# Type VI secretion system component TssF1 (tssF1), Pseudomonas aeruginosa

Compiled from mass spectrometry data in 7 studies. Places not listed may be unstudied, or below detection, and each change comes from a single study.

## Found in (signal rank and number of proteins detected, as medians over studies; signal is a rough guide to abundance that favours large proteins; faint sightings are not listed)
- cultured cells (Pseudomonas aeruginosa with Pseudomonas phage phiKZ) [rank 1700 of 3000 (2 studies, 1600 to 1900)]
- cultured cells (Pseudomonas aeruginosa with Pseudomonas phage WCHPA-P1) [rank 2000 of 3400 (1 study)]
- cultured cells [rank 2200 of 3800 (5 studies, 1400 to 2600)]

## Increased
- Pseudomonas aeruginosa clinical isolate LESB58 grown in cation-adjusted Mueller-Hinton broth | carbenicillin (4 h) vs untreated 4 h control | 14× (n=4)

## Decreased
- Pseudomonas aeruginosa clinical isolate LESB58 grown in cation-adjusted Mueller-Hinton broth | hydrogen peroxide (2 h) vs untreated 2 h control | 2.2× (n=4)